Protein composition of the hypothalamus in 70-day-old SOD1-G93A mice (rows 1–231 of 1851)

SOD1-G93A mice carry a human SOD1 gene with a point mutation found in familial amyotrophic lateral sclerosis (ALS), and they develop progressive motor neuron disease. Whole hypothalamus, a region that controls energy balance, was taken from untreated transgenic mice at 70 days of age, before overt motor symptoms, and analysed by label-free proteomics.

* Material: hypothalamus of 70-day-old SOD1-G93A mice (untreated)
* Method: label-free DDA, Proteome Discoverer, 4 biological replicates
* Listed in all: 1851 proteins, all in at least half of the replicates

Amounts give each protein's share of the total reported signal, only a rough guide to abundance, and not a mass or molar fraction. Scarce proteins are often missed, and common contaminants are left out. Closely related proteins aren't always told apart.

Myelin basic protein (Mbp) [P04370]: 46000 ppm; Tubulin alpha-1A chain (Tuba1a) [P68369]: 32000 ppm; Myelin proteolipid protein (Plp1) [P60202]: 30000 ppm; Tubulin beta-4B chain (Tubb4b) [P68372]: 29000 ppm; Actin, cytoplasmic 1 (Actb) [P60710]: 21000 ppm; Glyceraldehyde-3-phosphate dehydrogenase (Gapdh) [P16858]: 14000 ppm; Beta-actin-like protein 2 (Actbl2) [Q8BFZ3]: 12000 ppm; Spectrin alpha chain, non-erythrocytic 1 (Sptan1) [P16546]: 12000 ppm; Sodium/potassium-transporting ATPase subunit alpha-2 (Atp1a2) [Q6PIE5]: 11000 ppm; ADP/ATP translocase 1 (Slc25a4) [P48962]: 9900 ppm; Tubulin beta-2A chain (Tubb2a) [Q7TMM9]: 9800 ppm; Superoxide dismutase [Cu-Zn] (Sod1) [P08228]: 8400 ppm; Sodium/potassium-transporting ATPase subunit alpha-3 (Atp1a3) [Q6PIC6]: 8300 ppm; Dihydropyrimidinase-related protein 2 (Dpysl2) [O08553]: 8000 ppm; 14-3-3 protein epsilon (Ywhae) [P62259]: 7600 ppm; Creatine kinase B-type (Ckb) [Q04447]: 7000 ppm; Sodium/potassium-transporting ATPase subunit beta-1 (Atp1b1) [P14094]: 6800 ppm; Calmodulin-2 (Calm2) [P0DP27]: 6500 ppm; ATP synthase F(1) complex subunit alpha, mitochondrial (Atp5f1a) [Q03265]: 6200 ppm; 2',3'-cyclic-nucleotide 3'-phosphodiesterase (Cnp) [P16330]: 6200 ppm; Alpha-enolase (Eno1) [P17182]: 6200 ppm.
ADP-ribosylation factor 1 (Arf1) [P84078]: 6000 ppm; ATP synthase F(1) complex catalytic subunit beta, mitochondrial (Atp5f1b) [P56480]: 5700 ppm; Fructose-bisphosphate aldolase A (Aldoa) [P05064]: 5700 ppm; Pyruvate kinase PKM (Pkm) [P52480]: 5300 ppm; Peptidyl-prolyl cis-trans isomerase A (Ppia) [P17742]: 5000 ppm; Tubulin alpha-4A chain (Tuba4a) [P68368]: 5000 ppm; Malate dehydrogenase, cytoplasmic (Mdh1) [P14152]: 4900 ppm; 14-3-3 protein theta (Ywhaq) [P68254]: 4800 ppm; V-type proton ATPase subunit B, brain isoform (Atp6v1b2) [P62814]: 4500 ppm; Heat shock cognate 71 kDa protein (Hspa8) [P63017]: 4500 ppm; 14-3-3 protein zeta/delta (Ywhaz) [P63101]: 4500 ppm; Malate dehydrogenase, mitochondrial (Mdh2) [P08249]: 4400 ppm; Brain acid soluble protein 1 (Basp1) [Q91XV3]: 4100 ppm; Elongation factor 1-alpha 2 (Eef1a2) [P62631]: 4000 ppm; ADP/ATP translocase 2 (Slc25a5) [P51881]: 3800 ppm; Tubulin beta-6 chain (Tubb6) [Q922F4]: 3700 ppm; Ubiquitin-ribosomal protein eS31 fusion protein (Rps27a) [P62983]: 3500 ppm; Glutamine synthetase (Glul) [P15105]: 3300 ppm; Tubulin beta-5 chain (Tubb5) [P99024]: 3200 ppm; Excitatory amino acid transporter 2 (Slc1a2) [P43006]: 3200 ppm; Syntaxin-binding protein 1 (Stxbp1) [O08599]: 3100 ppm.
Aspartate aminotransferase, mitochondrial (Got2) [P05202]: 3100 ppm; Sodium- and chloride-dependent GABA transporter 3 (Slc6a11) [P31650]: 3100 ppm; Triosephosphate isomerase (Tpi1) [P17751]: 3000 ppm; L-lactate dehydrogenase B chain (Ldhb) [P16125]: 3000 ppm; Tubulin beta-4A chain (Tubb4a) [Q9D6F9]: 3000 ppm; Ubiquitin carboxyl-terminal hydrolase isozyme L1 (Uchl1) [Q9R0P9]: 2900 ppm; Tubulin beta-3 chain (Tubb3) [Q9ERD7]: 2900 ppm; Actin, alpha skeletal muscle (Acta1) [P68134]: 2800 ppm; Gamma-enolase (Eno2) [P17183]: 2800 ppm; Heat shock protein HSP 90-alpha (Hsp90aa1) [P07901]: 2800 ppm; Syntaxin-1B (Stx1b) [P61264]: 2700 ppm; Aconitate hydratase, mitochondrial (Aco2) [Q99KI0]: 2700 ppm; Transketolase (Tkt) [P40142]: 2600 ppm; Guanine nucleotide-binding protein G(I)/G(S)/G(T) subunit beta-1 (Gnb1) [P62874]: 2500 ppm; Cofilin-1 (Cfl1) [P18760]: 2400 ppm; Carbonyl reductase [NADPH] 1 (Cbr1) [P48758]: 2400 ppm; Solute carrier family 25 member 3 (Slc25a3) [Q8VEM8]: 2400 ppm; Neuronal membrane glycoprotein M6-a (Gpm6a) [P35802]: 2300 ppm; Apolipoprotein A-I (Apoa1) [Q00623]: 2300 ppm; Phosphoglycerate kinase 1 (Pgk1) [P09411]: 2300 ppm; Non-selective voltage-gated ion channel VDAC1 (Vdac1) [Q60932]: 2300 ppm.
Cytochrome b-c1 complex subunit Rieske, mitochondrial (Uqcrfs1) [Q9CR68]: 2200 ppm; 14-3-3 protein gamma (Ywhag) [P61982]: 2200 ppm; Citrate synthase, mitochondrial (Cs) [Q9CZU6]: 2100 ppm; Cytochrome c, somatic (Cycs) [P62897]: 2100 ppm; Microtubule-associated protein tau (Mapt) [P10637]: 2100 ppm; ProSAAS (Pcsk1n) [Q9QXV0]: 2000 ppm; Cytochrome c oxidase subunit 2 (Mtco2) [P00405]: 2000 ppm; Aspartate aminotransferase, cytoplasmic (Got1) [P05201]: 2000 ppm; Nucleoside diphosphate kinase A (Nme1) [P15532]: 2000 ppm; Guanine nucleotide-binding protein G(i) subunit alpha-2 (Gnai2) [P08752]: 2000 ppm; Calcium/calmodulin-dependent protein kinase type II subunit alpha (Camk2a) [P11798]: 1900 ppm; Peroxiredoxin-5, mitochondrial (Prdx5) [P99029]: 1900 ppm; Macrophage migration inhibitory factor (Mif) [P34884]: 1900 ppm; Heat shock protein HSP 90-beta (Hsp90ab1) [P11499]: 1900 ppm; Cytochrome c oxidase subunit 6C (Cox6c) [Q9CPQ1]: 1900 ppm; Cytochrome c oxidase subunit 5A, mitochondrial (Cox5a) [P12787]: 1800 ppm; Synapsin-1 (Syn1) [O88935]: 1800 ppm; Sarcoplasmic/endoplasmic reticulum calcium ATPase 2 (Atp2a2) [O55143]: 1800 ppm; MICOS complex subunit Mic26 (Apoo) [Q9DCZ4]: 1800 ppm; AP-2 complex subunit alpha-1 (Ap2a1) [P17426]: 1800 ppm; Tubulin-folding cofactor B (Tbcb) [Q9D1E6]: 1700 ppm.
Dynamin-1 (Dnm1) [P39053]: 1700 ppm; Phosphoglycerate mutase 1 (Pgam1) [Q9DBJ1]: 1700 ppm; Neural cell adhesion molecule 1 (Ncam1) [P13595]: 1700 ppm; Cytochrome c oxidase subunit NDUFA4 (Ndufa4) [Q62425]: 1700 ppm; Beta-synuclein (Sncb) [Q91ZZ3]: 1700 ppm; Fructose-bisphosphate aldolase C (Aldoc) [P05063]: 1700 ppm; ATP synthase F(1) complex subunit delta, mitochondrial (Atp5f1d) [Q9D3D9]: 1700 ppm; Enoyl-CoA hydratase, mitochondrial (Echs1) [Q8BH95]: 1700 ppm; Alpha-synuclein (Snca) [O55042]: 1700 ppm; Hexokinase-1 (Hk1) [P17710]: 1700 ppm; Tenascin-R (Tnr) [Q8BYI9]: 1700 ppm; Guanine nucleotide-binding protein G(o) subunit alpha (Gnao1) [P18872]: 1700 ppm; Reticulon-3 (Rtn3) [Q9ES97]: 1700 ppm; Tubulin beta-2B chain (Tubb2b) [Q9CWF2]: 1600 ppm; Calretinin (Calb2) [Q08331]: 1600 ppm; Creatine kinase U-type, mitochondrial (Ckmt1) [P30275]: 1600 ppm; 60 kDa heat shock protein, mitochondrial (Hspd1) [P63038]: 1600 ppm; Phosphatidylethanolamine-binding protein 1 (Pebp1) [P70296]: 1600 ppm; Isocitrate dehydrogenase [NAD] subunit alpha, mitochondrial (Idh3a) [Q9D6R2]: 1600 ppm; V-type proton ATPase catalytic subunit A (Atp6v1a) [P50516]: 1500 ppm; Peroxiredoxin-2 (Prdx2) [Q61171]: 1500 ppm.
Ribose-phosphate pyrophosphokinase 1 (Prps1) [Q9D7G0]: 1500 ppm; Splicing factor, proline- and glutamine-rich (Sfpq) [Q8VIJ6]: 1500 ppm; Tubulin polymerization-promoting protein (Tppp) [Q7TQD2]: 1500 ppm; Caytaxin (Atcay) [Q8BHE3]: 1500 ppm; 14-3-3 protein beta/alpha (Ywhab) [Q9CQV8]: 1400 ppm; Neuromodulin (Gap43) [P06837]: 1400 ppm; Endophilin-A1 (Sh3gl2) [Q62420]: 1400 ppm; 10 kDa heat shock protein, mitochondrial (Hspe1) [Q64433]: 1400 ppm; Neurofilament medium polypeptide (Nefm) [P08553]: 1400 ppm; Ras-related C3 botulinum toxin substrate 1 (Rac1) [P63001]: 1400 ppm; Rab GDP dissociation inhibitor alpha (Gdi1) [P50396]: 1400 ppm; Glutamate dehydrogenase 1, mitochondrial (Glud1) [P26443]: 1400 ppm; Cytochrome c oxidase subunit 4 isoform 1, mitochondrial (Cox4i1) [P19783]: 1400 ppm; Myristoylated alanine-rich C-kinase substrate (Marcks) [P26645]: 1400 ppm; Calcium/calmodulin-dependent protein kinase type II subunit beta (Camk2b) [P28652]: 1400 ppm; Succinate--CoA ligase [ADP-forming] subunit beta, mitochondrial (Sucla2) [Q9Z2I9]: 1300 ppm; Ras-related protein Rab-3A (Rab3a) [P63011]: 1300 ppm; Synapsin-2 (Syn2) [Q64332]: 1300 ppm; Synaptophysin (Syp) [Q62277]: 1300 ppm; S-adenosylhomocysteine hydrolase-like protein 1 (Ahcyl1) [Q80SW1]: 1300 ppm; Vesicle-associated membrane protein 2 (Vamp2) [P63044]: 1300 ppm.
Acyl-CoA-binding protein (Dbi) [P31786]: 1300 ppm; Argininosuccinate synthase (Ass1) [P16460]: 1300 ppm; ATP synthase peripheral stalk subunit d, mitochondrial (Atp5pd) [Q9DCX2]: 1300 ppm; Adenosine 5'-monophosphoramidase HINT1 (Hint1) [P70349]: 1300 ppm; ATP synthase peripheral stalk subunit OSCP, mitochondrial (Atp5po) [Q9DB20]: 1300 ppm; Cytochrome c oxidase subunit 6B1 (Cox6b1) [P56391]: 1300 ppm; Sodium/potassium-transporting ATPase subunit beta-2 (Atp1b2) [P14231]: 1300 ppm; Excitatory amino acid transporter 1 (Slc1a3) [P56564]: 1300 ppm; L-lactate dehydrogenase A chain (Ldha) [P06151]: 1300 ppm; Synaptobrevin homolog YKT6 (Ykt6) [Q9CQW1]: 1300 ppm; Neutral cholesterol ester hydrolase 1 (Nceh1) [Q8BLF1]: 1300 ppm; Myelin-oligodendrocyte glycoprotein (Mog) [Q61885]: 1200 ppm; Ras-related protein Rab-14 (Rab14) [Q91V41]: 1200 ppm; Guanine nucleotide-binding protein G(I)/G(S)/G(T) subunit beta-2 (Gnb2) [P62880]: 1200 ppm; Neurofilament light polypeptide (Nefl) [P08551]: 1200 ppm; Endoplasmin (Hsp90b1) [P08113]: 1200 ppm; Reticulon-1 (Rtn1) [Q8K0T0]: 1200 ppm; Dihydropyrimidinase-related protein 1 (Crmp1) [P97427]: 1200 ppm; T-complex protein 1 subunit zeta (Cct6a) [P80317]: 1200 ppm; Myc box-dependent-interacting protein 1 (Bin1) [O08539]: 1200 ppm; Cytochrome c oxidase subunit 5B, mitochondrial (Cox5b) [P19536]: 1200 ppm.
LIM and SH3 domain protein 1 (Lasp1) [Q61792]: 1200 ppm; Actin, cytoplasmic 2 (Actg1) [P63260]: 1200 ppm; Cytochrome b-c1 complex subunit 1, mitochondrial (Uqcrc1) [Q9CZ13]: 1200 ppm; 14-3-3 protein eta (Ywhah) [P68510]: 1200 ppm; Visinin-like protein 1 (Vsnl1) [P62761]: 1200 ppm; Clathrin heavy chain 1 (Cltc) [Q68FD5]: 1100 ppm; V-type proton ATPase subunit E 1 (Atp6v1e1) [P50518]: 1100 ppm; Cytochrome c oxidase subunit 7A2, mitochondrial (Cox7a2) [P48771]: 1100 ppm; Putative adenosylhomocysteinase 3 (Ahcyl2) [Q68FL4]: 1100 ppm; Glucose-6-phosphate isomerase (Gpi) [P06745]: 1100 ppm; Carbonic anhydrase 2 (Ca2) [P00920]: 1100 ppm; Peroxiredoxin-1 (Prdx1) [P35700]: 1100 ppm; Stathmin (Stmn1) [P54227]: 1100 ppm; Clathrin light chain A (Clta) [O08585]: 1100 ppm; Vesicle-fusing ATPase (Nsf) [P46460]: 1100 ppm; ATP synthase peripheral stalk subunit b, mitochondrial (Atp5pb) [Q9CQQ7]: 1100 ppm; Serine/threonine-protein phosphatase 2A 55 kDa regulatory subunit B alpha isoform (Ppp2r2a) [Q6P1F6]: 1100 ppm; Mitochondrial glutamate carrier 1 (Slc25a22) [Q9D6M3]: 1000 ppm; Acetyl-CoA acetyltransferase, mitochondrial (Acat1) [Q8QZT1]: 1000 ppm; NAD-dependent protein deacetylase sirtuin-2 (Sirt2) [Q8VDQ8]: 1000 ppm; Lon protease homolog, mitochondrial (Lonp1) [Q8CGK3]: 1000 ppm.
ATP synthase F(1) complex subunit gamma, mitochondrial (Atp5f1c) [Q91VR2]: 1000 ppm; Non-selective voltage-gated ion channel VDAC2 (Vdac2) [Q60930]: 1000 ppm; Guanine nucleotide-binding protein G(I)/G(S)/G(O) subunit gamma-2 (Gng2) [P63213]: 1000 ppm; Microtubule-associated protein 1B (Map1b) [P14873]: 1000 ppm; Puromycin-sensitive aminopeptidase (Npepps) [Q11011]: 1000 ppm; Ras-related protein Rab-3C (Rab3c) [P62823]: 1000 ppm; ATP synthase F(0) complex subunit k, mitochondrial (Atp5mk) [Q78IK2]: 1000 ppm; Arf-GAP with SH3 domain, ANK repeat and PH domain-containing protein 2 (Asap2) [Q7SIG6]: 1000 ppm; Alpha-internexin (Ina) [P46660]: 1000 ppm; BolA-like protein 2 (Bola2) [Q8BGS2]: 1000 ppm; 4-aminobutyrate aminotransferase, mitochondrial (Abat) [P61922]: 990 ppm; Serine/threonine-protein kinase PAK 1 (Pak1) [O88643]: 990 ppm; Glutathione S-transferase omega-1 (Gsto1) [O09131]: 990 ppm; Thy-1 membrane glycoprotein (Thy1) [P01831]: 990 ppm; ATP synthase F(0) complex subunit f, mitochondrial (Atp5mf) [P56135]: 980 ppm; Protein kinase C and casein kinase substrate in neurons protein 1 (Pacsin1) [Q61644]: 980 ppm; Pyruvate dehydrogenase E1 component subunit alpha, somatic form, mitochondrial (Pdha1) [P35486]: 980 ppm; Dynein light chain 2, cytoplasmic (Dynll2) [Q9D0M5]: 980 ppm; Dihydropyrimidinase-related protein 3 (Dpysl3) [Q62188]: 970 ppm; NADH dehydrogenase [ubiquinone] 1 alpha subcomplex subunit 6 (Ndufa6) [Q9CQZ5]: 970 ppm; CAP-Gly domain-containing linker protein 2 (Clip2) [Q9Z0H8]: 970 ppm.
Dihydrolipoyl dehydrogenase, mitochondrial (Dld) [O08749]: 970 ppm; Dihydrolipoyllysine-residue acetyltransferase component of pyruvate dehydrogenase complex, mitochondrial (Dlat) [Q8BMF4]: 970 ppm; Spectrin beta chain, non-erythrocytic 1 (Sptbn1) [Q62261]: 970 ppm; Cytochrome c1, heme protein, mitochondrial (Cyc1) [Q9D0M3]: 950 ppm; Septin-7 (Septin7) [O55131]: 950 ppm; Dihydrolipoyllysine-residue succinyltransferase component of 2-oxoglutarate dehydrogenase complex, mitochondrial (Dlst) [Q9D2G2]: 950 ppm; Protein NDRG2 (Ndrg2) [Q9QYG0]: 940 ppm; Parkinson disease protein 7 homolog (Park7) [Q99LX0]: 930 ppm; Amino acid transporter heavy chain SLC3A2 (Slc3a2) [P10852]: 910 ppm; 3-oxoacyl-[acyl-carrier-protein] reductase (Cbr4) [Q91VT4]: 900 ppm; Sodium/potassium-transporting ATPase subunit alpha-1 (Atp1a1) [Q8VDN2]: 900 ppm; Pyruvate dehydrogenase E1 component subunit beta, mitochondrial (Pdhb) [Q9D051]: 890 ppm; Ubiquitin-conjugating enzyme E2 variant 1 (Ube2v1) [Q9CZY3]: 890 ppm; Ras-related protein Rab-10 (Rab10) [P61027]: 880 ppm; Superoxide dismutase [Mn], mitochondrial (Sod2) [P09671]: 880 ppm; MICOS complex subunit Mic60 (Immt) [Q8CAQ8]: 870 ppm; AP-2 complex subunit mu (Ap2m1) [P84091]: 860 ppm; AP-2 complex subunit beta (Ap2b1) [Q9DBG3]: 860 ppm; ATP synthase F(1) complex subunit epsilon, mitochondrial (Atp5f1e) [P56382]: 850 ppm; Thioredoxin (Txn) [P10639]: 850 ppm; Cytochrome b-c1 complex subunit 2, mitochondrial (Uqcrc2) [Q9DB77]: 840 ppm.
Ubiquitin-conjugating enzyme E2 N (Ube2n) [P61089]: 840 ppm; Neuroligin-2 (Nlgn2) [Q69ZK9]: 830 ppm; Glutathione S-transferase Mu 1 (Gstm1) [P10649]: 830 ppm; CD81 antigen (Cd81) [P35762]: 830 ppm; Glutathione S-transferase Mu 5 (Gstm5) [P48774]: 830 ppm; Synaptotagmin-1 (Syt1) [P46096]: 830 ppm; Heterogeneous nuclear ribonucleoproteins A2/B1 (Hnrnpa2b1) [O88569]: 800 ppm; Microtubule-associated protein 2 (Map2) [P20357]: 800 ppm; cAMP-dependent protein kinase catalytic subunit beta (Prkacb) [P68181]: 800 ppm; Cell cycle exit and neuronal differentiation protein 1 (Cend1) [Q9JKC6]: 800 ppm; Aldehyde dehydrogenase, mitochondrial (Aldh2) [P47738]: 790 ppm; Glutamine amidotransferase-like class 1 domain-containing protein 3, mitochondrial (Gatd3) [Q9D172]: 790 ppm; Synaptosomal-associated protein 25 (Snap25) [P60879]: 790 ppm; Heterogeneous nuclear ribonucleoprotein L (Hnrnpl) [Q8R081]: 760 ppm; Clathrin light chain B (Cltb) [Q6IRU5]: 760 ppm; Rap1 GTPase-GDP dissociation stimulator 1 (Rap1gds1) [E9Q912]: 760 ppm; Histone H3.3 (H3-3a) [P84244]: 760 ppm; Calmodulin regulator protein PCP4 (Pcp4) [P63054]: 760 ppm; Myosin-10 (Myh10) [Q61879]: 760 ppm; ATP synthase peripheral stalk subunit F6, mitochondrial (Atp5pf) [P97450]: 740 ppm; ATP-citrate synthase (Acly) [Q91V92]: 730 ppm.

Haemoglobin chains and albumin rank near the top, most likely from residual blood in the dissected tissue. Myelin basic protein, proteolipid protein and CNP reflect the heavily myelinated tracts running through the region, alongside tubulins, Na+/K+-ATPases and glycolytic enzymes. The high rank of Sod1 fits overexpression of the transgene, whose human protein shares peptides with the mouse enzyme.